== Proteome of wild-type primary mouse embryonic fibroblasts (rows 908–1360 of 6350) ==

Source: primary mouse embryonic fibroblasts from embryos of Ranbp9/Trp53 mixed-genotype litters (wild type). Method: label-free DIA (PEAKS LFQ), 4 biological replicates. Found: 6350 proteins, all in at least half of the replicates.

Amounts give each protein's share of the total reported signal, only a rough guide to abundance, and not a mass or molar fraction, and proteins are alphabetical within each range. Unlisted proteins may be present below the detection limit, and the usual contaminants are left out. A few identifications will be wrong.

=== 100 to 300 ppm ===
Abca2 (ATP-binding cassette sub-family A member 2); Abce1 (ATP-binding cassette sub-family E member 1); Abcf1 (ATP-binding cassette sub-family F member 1); Abcf2 (ATP-binding cassette sub-family F member 2); Abhd12 (Lysophosphatidylserine lipase ABHD12); Abracl (Costars family protein ABRACL); Acad9 (Complex I assembly factor ACAD9, mitochondrial); Acadm (Medium-chain specific acyl-CoA dehydrogenase, mitochondrial); Acadvl (Very long-chain specific acyl-CoA dehydrogenase, mitochondrial); Acat2 (Acetyl-CoA acetyltransferase, cytosolic).
Acat3 (Acetyl-Coenzyme A acetyltransferase 3); Acbd3 (Golgi resident protein GCP60); Acin1 (Apoptotic chromatin condensation inducer in the nucleus); Acp1 (Low molecular weight phosphotyrosine protein phosphatase); Actl6a (Actin-like protein 6A); Actl6b (Actin-like protein 6B); Adh5 (Alcohol dehydrogenase class-3); Adk (Adenosine kinase); Adrm1 (Proteasomal ubiquitin receptor ADRM1); Adss2 (Adenylosuccinate synthetase isozyme 2).
Agps (Alkyldihydroxyacetonephosphate synthase, peroxisomal); Aifm1 (Apoptosis-inducing factor 1, mitochondrial); Aip (AH receptor-interacting protein); Ak3 (GTP:AMP phosphotransferase AK3, mitochondrial); Aldh1l2 (Mitochondrial 10-formyltetrahydrofolate dehydrogenase); Anp32e (Acidic leucine-rich nuclear phosphoprotein 32 family member E); Anxa8 (Annexin A8); Ap1b1 (AP-1 complex subunit beta-1); Ap2a1 (AP-2 complex subunit alpha-1); Ap2s1 (AP-2 complex subunit sigma).
Aprt (Adenine phosphoribosyltransferase); Arf4 (ADP-ribosylation factor 4); Arfgap1 (ADP-ribosylation factor GTPase-activating protein 1); Arhgap1 (Rho GTPase-activating protein 1); Arhgdib (Rho GDP-dissociation inhibitor 2); Arhgef1 (Rho guanine nucleotide exchange factor 1); Arl1 (ADP-ribosylation factor-like protein 1); Arl8a (ADP-ribosylation factor-like protein 8A); Atad1 (Outer mitochondrial transmembrane helix translocase); Atp5f1e (ATP synthase F(1) complex subunit epsilon, mitochondrial).
Atp5mk (ATP synthase F(0) complex subunit k, mitochondrial); Atp6v1a (V-type proton ATPase catalytic subunit A); Atp6v1b2 (V-type proton ATPase subunit B, brain isoform); Atxn10 (Ataxin-10); Atxn2l (Ataxin-2-like protein); Bag3 (BAG family molecular chaperone regulator 3); Bag6 (Large proline-rich protein BAG6); Banf1 (Barrier-to-autointegration factor); Bcap31 (B-cell receptor-associated protein 31); Bcas2 (Pre-mRNA-splicing factor SPF27).
Bin1 (Myc box-dependent-interacting protein 1); Bnc1 (Zinc finger protein basonuclin-1); Bop1 (Ribosome biogenesis protein BOP1); Brix1 (Ribosome biogenesis protein BRX1 homolog); Bsg (Basigin); Btf3l4 (Transcription factor BTF3 homolog 4); Capg (Macrophage-capping protein); Cast (Calpastatin); Cbx5 (Chromobox protein homolog 5); Ccdc47 (PAT complex subunit CCDC47).
Ccdc86 (Coiled-coil domain-containing protein 86); Ccn1 (CCN family member 1); Ccn2 (CCN family member 2); Cdc5l (Cell division cycle 5-like protein); Cdc5lrt1 (Cell division cycle 5-like protein); Cdh2 (Cadherin-2); Cdipt (CDP-diacylglycerol--inositol 3-phosphatidyltransferase); Cdk1 (Cyclin-dependent kinase 1); Cdk4 (Cyclin-dependent kinase 4); Cdnf (Cerebral dopamine neurotrophic factor).
Cfl2 (Cofilin-2); Chmp4b (Charged multivesicular body protein 4b); Clint1 (Clathrin interactor 1); Cndp2 (Cytosolic non-specific dipeptidase); Col18a1 (Collagen alpha-1(XVIII) chain); Col22a1 (Collagen, type XXII, alpha 1); Col4a1 (Collagen alpha-1(IV) chain); Col6a2 (Collagen alpha-2(VI) chain); Col6a3 (von Willebrand factor A domain-containing protein 1); Cops2 (COP9 signalosome complex subunit 2).
Cops6 (COP9 signalosome complex subunit 6); Copz1 (Coatomer subunit zeta-1); Coro1b (Coronin-1B); Cox5a (Cytochrome c oxidase subunit 5A, mitochondrial); Cox6a1 (Cytochrome c oxidase subunit 6A1, mitochondrial); Cpne3 (Copine-3); Creld2 (Protein disulfide isomerase Creld2); Crlf1 (Cytokine receptor-like factor 1); Csde1 (Cold shock domain-containing protein E1); Csnk2a1 (Casein kinase II subunit alpha).
Cstb (Cystatin-B); Ctnna1 (Catenin alpha-1); Ctnnb1 (Catenin beta-1); Ctsz (Cathepsin Z); Cul7 (Cullin-7); Cyb5a (Cytochrome b5); Cyc1 (Cytochrome c1, heme protein, mitochondrial); Cyfip1 (Cytoplasmic FMR1-interacting protein 1); Cyp1b1 (Cytochrome P450 1B1); Cyp20a1 (Cytochrome P450 20A1).
D1Pas1 (Putative ATP-dependent RNA helicase Pl10); Dazap1 (DAZ-associated protein 1); Dbi (Acyl-CoA-binding protein); Dbn1 (Drebrin); Dcakd (Dephospho-CoA kinase domain-containing protein); Dctn1 (Dynactin subunit 1); Dctn3 (Dynactin subunit 3); Ddx18 (ATP-dependent RNA helicase DDX18); Ddx23 (Probable ATP-dependent RNA helicase DDX23); Ddx42 (ATP-dependent RNA helicase DDX42).
Ddx46 (Probable ATP-dependent RNA helicase DDX46); Decr1 (2,4-dienoyl-CoA reductase [(3E)-enoyl-CoA-producing], mitochondrial); Degs1 (Sphingolipid delta(4)-desaturase DES1); Dek (Protein DEK); Dglucy (D-glutamate cyclase, mitochondrial); Dhrs1 (Dehydrogenase/reductase SDR family member 1); Dkc1 (H/ACA ribonucleoprotein complex subunit DKC1); Dlg1 (Disks large homolog 1); Dnaja1 (DnaJ homolog subfamily A member 1); Dnajb4 (DnaJ homolog subfamily B member 4).
Dnajc8 (DnaJ homolog subfamily C member 8); Dnm1l (Dynamin-1-like protein); Dnmt1 (DNA (cytosine-5)-methyltransferase 1); Dpp3 (Dipeptidyl peptidase 3); Drg1 (Developmentally-regulated GTP-binding protein 1); Dsp (Desmoplakin); Dync1i2 (Cytoplasmic dynein 1 intermediate chain 2); Dync1li1 (Cytoplasmic dynein 1 light intermediate chain 1); Ebna1bp2 (Probable rRNA-processing protein EBP2); Echs1 (Enoyl-CoA hydratase, mitochondrial).
Edc4 (Enhancer of mRNA-decapping protein 4); Edf1 (Endothelial differentiation-related factor 1); Eif2a (Eukaryotic translation initiation factor 2A); Eif3k (Eukaryotic translation initiation factor 3 subunit K); Eif3m (Eukaryotic translation initiation factor 3 subunit M); Eif4g2 (Eukaryotic translation initiation factor 4 gamma 2); Elob (Elongin-B); Eno3 (Beta-enolase); Eny2 (Transcription and mRNA export factor ENY2); Epha2 (Ephrin type-A receptor 2).
Erh (Enhancer of rudimentary homolog); Ero1a (ERO1-like protein alpha); Esyt1 (Extended synaptotagmin-1); Ewsr1 (RNA-binding protein EWS); Ezr (Ezrin); Fam162a (Protein FAM162A); Farp1 (FERM, ARHGEF and pleckstrin domain-containing protein 1); Farsa (Phenylalanine--tRNA ligase alpha subunit); Fat1 (FAT atypical cadherin 1); Fbll1 (RNA 2'-O-methyltransferase FBLL1).
Fbn1 (Fibrillin-1); Fermt2 (Fermitin family homolog 2); Fhl3 (Four and a half LIM domains protein 3); Fhl4 (Four and a half LIM domains 4); Filip1l (Filamin A-interacting protein 1-like); Fkbp11 (Peptidyl-prolyl cis-trans isomerase FKBP11); Fkbp7 (Peptidyl-prolyl cis-trans isomerase FKBP7); Flii (Protein flightless-1 homolog); Flot1 (Flotillin-1); Fmr1 (Fragile X messenger ribonucleoprotein 1).
Fndc3b (Fibronectin type III domain-containing protein 3B); Fstl1 (Follistatin-related protein 1); Ftl1 (Ferritin light chain 1); Fxr1 (RNA-binding protein FXR1); G3bp2 (Ras GTPase-activating protein-binding protein 2); G6pd2 (Glucose-6-phosphate 1-dehydrogenase 2); Galnt2 (Polypeptide N-acetylgalactosaminyltransferase 2); Gatd3 (Glutamine amidotransferase-like class 1 domain-containing protein 3, mitochondrial); Gcn1 (Stalled ribosome sensor GCN1); Gdi1 (Rab GDP dissociation inhibitor alpha).
Get3 (ATPase GET3); Glb1 (Beta-galactosidase); Glod4 (Glyoxalase domain-containing protein 4); Gmppb (Mannose-1-phosphate guanylyltransferase catalytic subunit beta); Gna11 (Guanine nucleotide-binding protein subunit alpha-11); Gnai3 (Guanine nucleotide-binding protein G(i) subunit alpha-3); Gnb1 (Guanine nucleotide-binding protein G(I)/G(S)/G(T) subunit beta-1); Gns (N-acetylglucosamine-6-sulfatase); Golt1b (Vesicle transport protein GOT1B); Gorasp2 (Golgi reassembly-stacking protein 2).
Gpd2 (Glycerol-3-phosphate dehydrogenase, mitochondrial); Gpx7 (Glutathione peroxidase 7); Gpx8 (Probable glutathione peroxidase 8); Grn (Progranulin); Gss (Glutathione synthetase); Gsta4 (Glutathione S-transferase A4); H2ax (Histone H2AX); H6pd (GDH/6PGL endoplasmic bifunctional protein); Hars1 (Histidine--tRNA ligase, cytoplasmic); Hcfc1 (Host cell factor 1).
Hibadh (3-hydroxyisobutyrate dehydrogenase, mitochondrial); Hmga2 (High mobility group protein HMGI-C); Hmgb2 (High mobility group protein B2); Hmgcs1 (Hydroxymethylglutaryl-CoA synthase, cytoplasmic); Hmox1 (Heme oxygenase 1); Hnrnph2 (Heterogeneous nuclear ribonucleoprotein H2); Hnrnpll (Heterogeneous nuclear ribonucleoprotein L-like); Hnrnpul2 (Heterogeneous nuclear ribonucleoprotein U-like protein 2); Hp1bp3 (Heterochromatin protein 1-binding protein 3); Hpcal1 (Hippocalcin-like protein 1).
Hsd17b10 (3-hydroxyacyl-CoA dehydrogenase type-2); Hspa1b (Heat shock 70 kDa protein 1B); Huwe1 (E3 ubiquitin-protein ligase HUWE1); Ide (Insulin-degrading enzyme); Idh1 (Isocitrate dehydrogenase [NADP] cytoplasmic); Idi1 (Isopentenyl-diphosphate Delta-isomerase 1); Igf2bp1 (Insulin-like growth factor 2 mRNA-binding protein 1); Igf2bp3 (Insulin-like growth factor 2 mRNA-binding protein 3); Igf2r (Cation-independent mannose-6-phosphate receptor); Inf2 (Inverted formin-2).
Ipo4 (Importin-4); Ipo9 (Importin-9); Isg15 (Ubiquitin-like protein ISG15); Ist1 (IST1 homolog); Jpt2 (Jupiter microtubule associated homolog 2); Kif5b (Kinesin-1 heavy chain); Kif5c (Kinesin heavy chain isoform 5C); Lamb1 (Laminin subunit beta-1); Larp1 (La-related protein 1); Larp4 (La-related protein 4).
Lbr (Delta(14)-sterol reductase LBR); Lmod1 (Leiomodin-1); Lnpep (Leucyl-cystinyl aminopeptidase); Lonp1 (Lon protease homolog, mitochondrial); Lpcat3 (Lysophospholipid acyltransferase 5); Lsm6 (U6 snRNA-associated Sm-like protein LSm6); Lsm8 (U6 snRNA-associated Sm-like protein LSm8); Lxn (Latexin); M6pr (Cation-dependent mannose-6-phosphate receptor); Macroh2a2 (Core histone macro-H2A.2).
Magohb (Protein mago nashi homolog 2); Man2b2 (Epididymis-specific alpha-mannosidase); Map1s (Microtubule-associated protein 1S); Mcam (Cell surface glycoprotein MUC18); Mcm2 (DNA replication licensing factor MCM2); Mcm4 (DNA replication licensing factor MCM4); Mcm6 (DNA replication licensing factor MCM6); Me2 (NAD-dependent malic enzyme, mitochondrial); Mgat2 (Alpha-1,6-mannosyl-glycoprotein 2-beta-N-acetylglucosaminyltransferase); Mical2 ([F-actin]-monooxygenase MICAL2).
Mmp14 (Matrix metalloproteinase-14); Mob1b (MOB kinase activator 1B); Mob4 (MOB-like protein phocein); Mogs (Mannosyl-oligosaccharide glucosidase); Mprip (Myosin phosphatase Rho-interacting protein); Mrc2 (C-type mannose receptor 2); Mrpl4 (Large ribosomal subunit protein uL4m); Mrto4 (mRNA turnover protein 4 homolog); Mtch1 (Mitochondrial carrier homolog 1); Mthfd1 (C-1-tetrahydrofolate synthase, cytoplasmic).
Mydgf (Myeloid-derived growth factor); Myef2 (Myelin expression factor 2); Myo1b (Unconventional myosin-Ib); Naa50 (N-alpha-acetyltransferase 50); Napa (Alpha-soluble NSF attachment protein); Nat10 (RNA cytidine acetyltransferase); Naxe (NAD(P)H-hydrate epimerase); Ndufa10 (NADH dehydrogenase [ubiquinone] 1 alpha subcomplex subunit 10, mitochondrial); Ndufa13 (NADH dehydrogenase [ubiquinone] 1 alpha subcomplex subunit 13); Ndufa2 (NADH dehydrogenase [ubiquinone] 1 alpha subcomplex subunit 2).
Ndufa8 (NADH dehydrogenase [ubiquinone] 1 alpha subcomplex subunit 8); Ndufa9 (NADH dehydrogenase [ubiquinone] 1 alpha subcomplex subunit 9, mitochondrial); Ndufb5 (NADH dehydrogenase [ubiquinone] 1 beta subcomplex subunit 5, mitochondrial); Ndufb6 (NADH dehydrogenase [ubiquinone] 1 beta subcomplex subunit 6); Ndufc2 (NADH dehydrogenase [ubiquinone] 1 subunit C2); Ndufs2 (NADH dehydrogenase [ubiquinone] iron-sulfur protein 2, mitochondrial); Ndufs3 (NADH dehydrogenase [ubiquinone] iron-sulfur protein 3, mitochondrial); Ndufv1 (NADH dehydrogenase [ubiquinone] flavoprotein 1, mitochondrial); Ndufv2 (NADH dehydrogenase [ubiquinone] flavoprotein 2, mitochondrial); Nedd8 (Ubiquitin-like protein NEDD8).
Nip7 (60S ribosome subunit biogenesis protein NIP7 homolog); Nnt (NAD(P) transhydrogenase, mitochondrial); Nop2 (28S rRNA (cytosine-C(5))-methyltransferase); Npepps (Puromycin-sensitive aminopeptidase); Npm3 (Nucleoplasmin-3); Nptn (Neuroplastin); Nrp1 (Neuropilin-1); Nsf (Vesicle-fusing ATPase); Nsfl1c (NSFL1 cofactor p47); Nsun2 (RNA cytosine C(5)-methyltransferase NSUN2).
Nucb2 (Nucleobindin-2); Nup88 (Nuclear pore complex protein Nup88); Nup93 (Nuclear pore complex protein Nup93); Nxf1 (Nuclear RNA export factor 1); Ociad1 (OCIA domain-containing protein 1); Ola1 (Obg-like ATPase 1); Otub1 (Ubiquitin thioesterase OTUB1); P3h3 (Prolyl 3-hydroxylase 3); P3h4 (Endoplasmic reticulum protein SC65); Pabpc1l (Polyadenylate-binding protein 1-like).
Pabpn1 (Polyadenylate-binding protein 2); Pacsin2 (Protein kinase C and casein kinase substrate in neurons protein 2); Pafah1b1 (Platelet-activating factor acetylhydrolase IB subunit beta); Pak2 (Serine/threonine-protein kinase PAK 2); Pakap (PALM2-AKAP2 fusion protein); Parp3 (Protein mono-ADP-ribosyltransferase PARP3); Pdcd5 (Programmed cell death protein 5); Pdcd6 (Programmed cell death protein 6); Pdxdc1 (Pyridoxal-dependent decarboxylase domain-containing protein 1); Pes1 (Pescadillo homolog).
Pfas (Phosphoribosylformylglycinamidine synthase); Pfdn2 (Prefoldin subunit 2); Pfdn6 (Prefoldin subunit 6); Pgam5 (Serine/threonine-protein phosphatase PGAM5, mitochondrial); Pgrmc2 (Membrane-associated progesterone receptor component 2); Phf5a (PHD finger-like domain-containing protein 5A); Phldb2 (Pleckstrin homology-like domain family B member 2); Pla2g4a (Cytosolic phospholipase A2); Pld3 (5'-3' exonuclease PLD3); Plod1 (Procollagen-lysine,2-oxoglutarate 5-dioxygenase 1).
Plpp1 (Phospholipid phosphatase 1); Pnp2 (Purine nucleoside phosphorylase); Pofut2 (GDP-fucose protein O-fucosyltransferase 2); Poldip3 (Polymerase delta-interacting protein 3); Ppox (Protoporphyrinogen oxidase); Ppp1r18 (Phostensin); Ppp2r1b (Serine/threonine-protein phosphatase 2A 65 kDa regulatory subunit A beta isoform); Ppp2r2a (Serine/threonine-protein phosphatase 2A 55 kDa regulatory subunit B alpha isoform); Praf2 (PRA1 family protein 2); Prkar1a (cAMP-dependent protein kinase type I-alpha regulatory subunit).
Prkar2b (cAMP-dependent protein kinase type II-beta regulatory subunit); Prmt8 (Protein arginine N-methyltransferase 8); Prpf40a (Pre-mRNA-processing factor 40 homolog A); Prpf6 (Pre-mRNA-processing factor 6); Prrc1 (Protein PRRC1); Prrc2c (Protein PRRC2C); Psip1 (PC4 and SFRS1-interacting protein); Psmd5 (26S proteasome non-ATPase regulatory subunit 5); Psme1 (Proteasome activator complex subunit 1); Ptk7 (Inactive tyrosine-protein kinase 7).
Pycr2 (Pyrroline-5-carboxylate reductase 2); Rab5a (Ras-related protein Rab-5A); Rab5c (Ras-related protein Rab-5C); Rab8b (Ras-related protein Rab-8B); Rai14 (Ankycorbin); Ralb (Ras-related protein Ral-B); Ranbp2 (E3 SUMO-protein ligase RanBP2); Ranbp3 (Ran-binding protein 3); Rap1b (Ras-related protein Rap-1b); Rbbp4 (Histone-binding protein RBBP4).
Rbbp7 (Histone-binding protein RBBP7); Rbm14 (RNA-binding protein 14); Rbm25 (RNA-binding protein 25); Rbmxl1 (RNA binding motif protein, X-linked-like-1); Reep5 (Receptor expression-enhancing protein 5); Rheb (GTP-binding protein Rheb); Rhoa (Transforming protein RhoA); Ripk3 (Receptor-interacting serine/threonine-protein kinase 3); Rnpep (Aminopeptidase B); Rnps1 (RNA-binding protein with serine-rich domain 1).
Rpl29 (Large ribosomal subunit protein eL29); Rras (Ras-related protein R-Ras); Rrs1 (Ribosome biogenesis regulatory protein homolog); Rtn3 (Reticulon-3); S100a13 (Protein S100-A13); Sae1 (SUMO-activating enzyme subunit 1); Samhd1 (Deoxynucleoside triphosphate triphosphohydrolase SAMHD1); Samm50 (Sorting and assembly machinery component 50 homolog); Sar1a (Small COPII coat GTPase SAR1A); Scarb2 (Lysosome membrane protein 2).
Scfd1 (Sec1 family domain-containing protein 1); Sec23ip (SEC23-interacting protein); Sec24c (SEC24 homolog C, COPII coat complex component); Sec62 (Translocation protein SEC62); Sec63 (Translocation protein SEC63 homolog); Selenof (Selenoprotein F); Sephs1 (Selenide, water dikinase 1); Serpinb6b (NK13); Serpinb6c (Serine (or cysteine) peptidase inhibitor, clade B, member 6c); Sf3a1 (Splicing factor 3A subunit 1).
Sf3a3 (Splicing factor 3A subunit 3); Sfxn1 (Sideroflexin-1); Sgpl1 (Sphingosine-1-phosphate lyase 1); Sgta (Small glutamine-rich tetratricopeptide repeat-containing protein alpha); Sh3bgrl (Adapter Sh3bgrl); Sh3gl1 (Endophilin-A2); Sh3gl2 (Endophilin-A1); Skic8 (Superkiller complex protein 8); Slc25a1 (Tricarboxylate transport protein, mitochondrial); Slc25a12 (Electrogenic aspartate/glutamate antiporter SLC25A12, mitochondrial).
Slc2a1 (Solute carrier family 2, facilitated glucose transporter member 1); Slc6a6 (Sodium- and chloride-dependent taurine transporter); Smarca5 (SWI/SNF-related matrix-associated actin-dependent regulator of chromatin subfamily A member 5); Smc1a (Structural maintenance of chromosomes protein 1A); Smu1 (WD40 repeat-containing protein SMU1); Snap91 (Clathrin coat assembly protein AP180); Snw1 (SNW domain-containing protein 1); Snx2 (Sorting nexin-2); Snx9 (Sorting nexin-9); Sod2 (Superoxide dismutase [Mn], mitochondrial).
Spcs1 (Signal peptidase complex subunit 1); Spcs3 (Signal peptidase complex subunit 3); Sptb (Spectrin beta chain, erythrocytic); Sri (Sorcin); Srp68 (Signal recognition particle subunit SRP68); Srpra (Signal recognition particle receptor subunit alpha); Srprb (Signal recognition particle receptor subunit beta); Srrm2 (Serine/arginine repetitive matrix protein 2); Srrt (Serrate RNA effector molecule homolog); Srsf11 (Serine and arginine-rich splicing factor 11).
Srsf9 (Serine/arginine-rich splicing factor 9); Ssr3 (Translocon-associated protein subunit gamma); Stt3b (Dolichyl-diphosphooligosaccharide--protein glycosyltransferase subunit STT3B); Stx12 (Syntaxin-12); Sub1 (Activated RNA polymerase II transcriptional coactivator p15); Tbca (Tubulin-specific chaperone A); Tgfb1i1 (Transforming growth factor beta-1-induced transcript 1 protein); Thop1 (Thimet oligopeptidase); Thrap3 (Thyroid hormone receptor-associated protein 3); Timm13 (Mitochondrial import inner membrane translocase subunit Tim13).
Timp1 (Metalloproteinase inhibitor 1); Tktl2 (Transketolase-like protein 2); Tm9sf4 (Transmembrane 9 superfamily member 4); Tmco1 (Calcium load-activated calcium channel); Tmed3 (Transmembrane emp24 domain-containing protein 3); Tmed5 (Transmembrane emp24 domain-containing protein 5); Tmed7 (Transmembrane emp24 domain-containing protein 7); Tmem14c (Transmembrane protein 14C); Tmem167a (Protein kish-A); Tmem33 (Transmembrane protein 33).
Tmod3 (Tropomodulin-3); Tmtc3 (Protein O-mannosyl-transferase TMTC3); Tnks1bp1 (182 kDa tankyrase-1-binding protein); Tnpo1 (Transportin-1); Tomm20 (Mitochondrial import receptor subunit TOM20 homolog); Tomm40 (Mitochondrial import receptor subunit TOM40 homolog); Tomm70 (Mitochondrial import receptor subunit TOM70); Top2a (DNA topoisomerase 2-alpha); Tor1aip1 (Torsin-1A-interacting protein 1); Tor1b (Torsin-1B).
Tpm3 (Tropomyosin alpha-3 chain); Tpp1 (Tripeptidyl-peptidase 1); Tpr (Nucleoprotein TPR); Tsn (Translin); Tuba4a (Tubulin alpha-4A chain); Twf1 (Twinfilin-1); Uap1l1 (UDP-N-acetylhexosamine pyrophosphorylase-like protein 1); Ubap2l (Ubiquitin-associated protein 2-like); Ube2d2 (Ubiquitin-conjugating enzyme E2 D2); Ubtf (Nucleolar transcription factor 1).
Ugp2 (UTP--glucose-1-phosphate uridylyltransferase); Uqcr10 (Cytochrome b-c1 complex subunit 9); Uqcrb (Cytochrome b-c1 complex subunit 7); Uqcrfs1 (Cytochrome b-c1 complex subunit Rieske, mitochondrial); Uqcrh (Cytochrome b-c1 complex subunit 6, mitochondrial); Vasp (Vasodilator-stimulated phosphoprotein); Vps29 (Vacuolar protein sorting-associated protein 29); Vwa5a (von Willebrand factor A domain-containing protein 5A); Wars1 (Tryptophan--tRNA ligase, cytoplasmic); Wdr43 (WD repeat-containing protein 43).
Xpo1 (Exportin-1); Xrn2 (5'-3' exoribonuclease 2); Znf207 (BUB3-interacting and GLEBS motif-containing protein ZNF207).